ddx10 ATP-dependent RNA helicase in Danio rerio

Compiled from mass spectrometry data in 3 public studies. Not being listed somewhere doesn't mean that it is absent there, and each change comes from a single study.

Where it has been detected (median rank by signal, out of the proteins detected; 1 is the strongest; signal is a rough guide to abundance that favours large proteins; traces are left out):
- PAC2 cells  no. 2600 of 6400 (1 study)
- embryo  no. 3700 of 7700 (1 study)
- larval trunk  no. 4600 of 6800 (1 study)

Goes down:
- day 28 (late stationary phase) vs day 4 (early exponential phase) [zebrafish PAC2 embryonic cell line cultured cells]: 1.8x (n=3)
- day 18 (early stationary phase) vs day 7 (mid-exponential phase) [zebrafish PAC2 embryonic cell line cultured cells]: 2x (n=3)